## Prohibitin (phb) in Danio rerio

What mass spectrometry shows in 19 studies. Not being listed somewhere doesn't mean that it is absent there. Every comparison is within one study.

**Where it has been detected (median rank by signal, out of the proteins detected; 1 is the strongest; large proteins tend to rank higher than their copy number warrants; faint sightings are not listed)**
PAC2 cells; rank 99 of 6400 (1 study)
ventricle; rank 200 of 5000 (1 study)
heart atrium; rank 92 of 830 (1 study)
atrium; rank 250 of 5300 (1 study)
sperm; rank 310 of 4700 (1 study)
endothelial cells; rank 220 of 2000 (1 study)
embryo; rank 330 of 3800 (3 studies, 200 to 350)
liver; rank 300 of 3000 (2 studies, 200 to 410)
larva; rank 220 of 1300 (1 study)
heart; rank 220 of 1200 (1 study)
larval trunk; rank 560 of 5700 (1 study)
eye; rank 410 of 2700 (1 study)
gut; rank 180 of 480 (1 study)
heart ventricle; rank 180 of 440 (1 study)
testis; rank 300 of 1100 (1 study)
gastrointestinal tract; rank 590 of 1700 (1 study)
tectum and habenula; rank 480 of 720 (1 study)

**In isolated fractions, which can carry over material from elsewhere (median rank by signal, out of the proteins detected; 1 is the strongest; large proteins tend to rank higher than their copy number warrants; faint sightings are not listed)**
skeletal muscle, mitochondria; rank 34 of 1100 (1 study)
retina photoreceptors, outer segments; rank 230 of 1000 (1 study)